**Cricetulus griseus I79_002227 Vesicle-associated membrane protein-associated protein B [G3GWU4]**

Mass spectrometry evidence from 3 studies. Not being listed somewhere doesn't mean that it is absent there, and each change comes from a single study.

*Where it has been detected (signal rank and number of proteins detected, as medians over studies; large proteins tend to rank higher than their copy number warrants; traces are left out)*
• CHO-K1GS cells [rank 520 of 4700 (1 study)]
• CHO-K1 cells [rank 890 of 5000 (2 studies, 590 to 1200)]

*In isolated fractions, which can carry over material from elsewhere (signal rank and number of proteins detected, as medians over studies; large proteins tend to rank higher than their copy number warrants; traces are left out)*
• CHO cells, subcellular fractions pooled [rank 680 of 4600 (1 study)]